## Pseudomonas phage phiKZ Q8SD54, PHIKZ108

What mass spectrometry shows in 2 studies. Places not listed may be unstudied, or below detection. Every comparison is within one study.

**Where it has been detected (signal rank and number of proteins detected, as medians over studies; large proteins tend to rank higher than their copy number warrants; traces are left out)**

* cultured cells (Pseudomonas aeruginosa with Pseudomonas phage phiKZ) — rank 1300 of 3000 (2 studies, 780 to 1900)

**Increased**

* Pseudomonas aeruginosa cells grown in culture; phiKZ infection (5 min) vs uninfected, without Juk: 2.5× (n=3)

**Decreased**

* Pseudomonas aeruginosa cells grown in culture; Juk-expressing vs Juk-lacking cells, both infected with phiKZ for 5 min: 2× (n=3)